Title: Pimelic acid

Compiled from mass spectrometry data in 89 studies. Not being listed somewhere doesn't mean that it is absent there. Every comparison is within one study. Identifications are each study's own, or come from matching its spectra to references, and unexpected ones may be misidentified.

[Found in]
* blood serum (Mus musculus); 11 studies
* urine (Homo sapiens); 8 studies
* feces (Homo sapiens); 7 studies
* blood plasma (Homo sapiens); 6 studies
* blood plasma (Mus musculus); 6 studies
* blood serum (Homo sapiens); 5 studies
* feces (Mus musculus); 5 studies
* cecal contents (Mus musculus); 4 studies
* liver (Mus musculus); 3 studies
* urine (Mus musculus); 2 studies
* kidney (Mus musculus); 2 studies
* feces (microbial community with Homo sapiens); 2 studies
* cultured cells (Acinetobacter johnsonii); 1 study
* cultured cells (Acinetobacter radioresistens); 1 study
* eggs (Aedes albopictus); 1 study
* blood plasma (Bos taurus); 1 study
* uterine fluid (Bos taurus); 1 study
* larva (Danio rerio); 1 study
* cultured cells (Escherichia coli); 1 study
* colonized wood (Exidia glandulosa with Fagus sylvatica); 1 study
* keratinocytes (Homo sapiens); 1 study
* fibroblasts (Homo sapiens); 1 study
* BeWo cells (Homo sapiens); 1 study
* liver (Homo sapiens); 1 study
* blood serum (Homo sapiens with Plasmodium falciparum); 1 study
* HOG cells (Homo sapiens); 1 study
* saliva (Homo sapiens); 1 study
* intestinal lumen (Homo sapiens); 1 study
* stool (Homo sapiens); 1 study
* blood (Homo sapiens); 1 study
* HEK293T cells (Homo sapiens); 1 study
* liver (Macaca fascicularis); 1 study
* blood serum (Macaca fascicularis); 1 study
* hepatic portal vein serum (Macaca fascicularis); 1 study
* cecal contents (Mesocricetus auratus); 1 study
* feces (Mus musculus with Bacteroides acidifaciens); 1 study
* feces (Mus musculus with Clostridia); 1 study
* feces (Mus musculus with Escherichia coli); 1 study
* NIH-3T3 cells (Mus musculus); 1 study
* lung (Mus musculus); 1 study
* kidney cortex (Mus musculus); 1 study
* CD8+ T cells (Mus musculus); 1 study
* cecal contents (Mus musculus with Clostridium sporogenes); 1 study
* feces (Mus musculus with Clostridium sporogenes); 1 study
* cecal contents (Mus musculus with Bacteroides thetaiotaomicron with Clostridium sporogenes with Escherichia coli); 1 study
* cecal contents (Mus musculus with Bacteroides thetaiotaomicron with Clostridium sporogenes with Escherichia coli with Clostridioides difficile); 1 study
* blood serum (Mus musculus with Bacteroides thetaiotaomicron with Collinsella aerofaciens with Eubacterium rectale with Parabacteroides distasonis with Edwardsiella tarda); 1 study
* blood serum (Mus musculus with Bacteroides thetaiotaomicron with Collinsella aerofaciens with Eubacterium rectale with Parabacteroides distasonis with Edwardsiella tarda with Clostridium sporogenes); 1 study
* blood plasma (Mus musculus with Plasmodium chabaudi); 1 study
* hippocampus (Mus musculus); 1 study
* hypothalamus (Mus musculus); 1 study
* medulla (Mus musculus); 1 study
* midbrain (Mus musculus); 1 study
* olfactory bulb (Mus musculus); 1 study
* pons (Mus musculus); 1 study
* thalamus (Mus musculus); 1 study
* basal ganglia (Mus musculus); 1 study
* peritoneal macrophages (Mus musculus); 1 study
* peritoneal macrophages (Mus musculus with Homo sapiens); 1 study
* cecum (Mus musculus with microbial community); 1 study
* cerebrospinal fluid (Mus musculus); 1 study
* heart ventricle (Mus musculus); 1 study
* skeletal muscle (Mus musculus); 1 study
* subcutaneous adipose tissue (Mus musculus); 1 study
* spleen (Mus musculus); 1 study
* cecal contents (Mus musculus with Eggerthella lenta); 1 study
* large intestine contents (Mus musculus); 1 study
* large intestine contents (Mus musculus with Eggerthella lenta); 1 study
* small intestine contents (Mus musculus); 1 study
* small intestine contents (Mus musculus with Eggerthella lenta); 1 study
* colon contents (Mus musculus); 1 study
* feces (Mus musculus with Limosilactobacillus reuteri); 1 study
* rumen fluid (Ovis aries); 1 study
* amniotic fluid (Rattus norvegicus); 1 study
* hippocampus (Rattus norvegicus); 1 study
* esophageal epithelium (Rattus norvegicus); 1 study
* urine (Rattus norvegicus); 1 study
* blood plasma (Rattus norvegicus); 1 study
* adult female worms (Schistosoma mansoni); 1 study
* feces (Sus scrofa); 1 study
* feces (Sus scrofa with Escherichia coli); 1 study
* gut (microbial community with Mus musculus); 1 study
* feces (microbial community with Mus musculus); 1 study

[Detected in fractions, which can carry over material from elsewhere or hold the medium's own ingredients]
* cultured cells, culture medium (Acinetobacter johnsonii); 1 study
* cultured cells, culture medium (Acinetobacter radioresistens); 1 study
* cultured cells, culture medium (Eggerthella lenta); 1 study
* BeWo cells, culture medium (Homo sapiens); 1 study

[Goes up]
* blood plasma of healthy young women | cranberry juice vs baseline | 8.7-fold (n=17)
* blood plasma of healthy young women | cranberry juice vs apple juice | 11-fold (n=17)
* serum of 12-week-old mice | SPF microbiota colonization vs germ-free | 1.7-fold (n=6)
* cecum content of 12-week-old mice | simplified microbiota colonization vs germ-free | 6-fold (n=8)
* cecum content of 12-week-old mice | SPF microbiota colonization vs germ-free | 4.7-fold (n=7)
* cecal contents of BALB/c mice colonized with a 14-member synthetic human gut microbiota | fiber-rich vs fiber-free diet, both colonized with 14SM | 3.8-fold (n=4)
* feces of female C57BL/6J mice bearing subcutaneous tumors | high-cellulose purified diet with 8% inulin vs low-fiber purified diet, both with anti-PD-1 | 17-fold (n=6)
* human HOG oligodendroglioma cells expressing empty vector | BAY 2402234 vs DMSO, in empty-vector cells | 1.8-fold (n=8)
* kidney of adult male C57BL/6 mice 21 days after unilateral renal surgery | ischemia-reperfusion injury vs sham | 48-fold (n=4)
* whole 7-day-old zebrafish larvae | ndufs2-/- vs wild type | 2.8-fold (n=3)

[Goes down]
* serum of adult male C57BL/6J mice | ozone vs air exposure, both on antibiotic-treated water | 1.8-fold (n=7)
* serum of children | Plasmodium falciparum malaria vs before infection | 6.3-fold (n=99)
* serum of adult male C57BL/6J mice | offspring high-fat diet vs control diet, mothers on control diet | 4.7-fold (n=7)
* feces of germ-free C57BL/6 mice | Escherichia coli colonization vs germ-free | 8.3-fold (n=3)
* human feces | colorectal adenoma vs healthy controls | 1.8-fold (n=30)
* kidney cortex of male Sprague Dawley rats | moderate hyperglycemia (intensive insulin) vs severe hyperglycemia (standard insulin) in streptozotocin diabetes | 1.8-fold (n=12)